## Rattus norvegicus Elastin microfibril interfacer 2 (Emilin2) [F1LXD8]

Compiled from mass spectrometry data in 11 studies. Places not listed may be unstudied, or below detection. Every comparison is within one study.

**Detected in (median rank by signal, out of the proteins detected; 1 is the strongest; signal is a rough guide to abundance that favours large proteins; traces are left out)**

biotube graft | no. 310 of 1600 (1 study)
cochlea | no. 640 of 2000 (1 study)
primitive heart tube | no. 2000 of 7100 (1 study)
trigeminal ganglion | no. 2700 of 4800 (1 study)
heart | no. 3400 of 6500 (2 studies, 2800 to 4100)
spinal cord | no. 3600 of 6700 (2 studies, 3400 to 3700)

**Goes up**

6 h after oleic acid vs before treatment [lung tissue of rats]: 1.9x (n=3)
24 h after oleic acid vs before treatment [lung tissue of rats]: 2x (n=3)

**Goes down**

angiotumoroid (tumor cells plus microvascular fragments) vs microvascular fragment spheroid [angiotumoroids of primary rat breast tumor cells co-cultured with adipose-derived microvascular fragments in low-attachment culture vs spheroids of rat adipose-derived microvascular fragments grown in low-attachment culture]: quantified only in MVF spheroid (n=4)

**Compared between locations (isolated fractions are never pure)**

defect callus with scaffold vs contralateral bone, diabetic rats, 21 days [femoral bone tissue of rats]: 2.3x higher (n=4)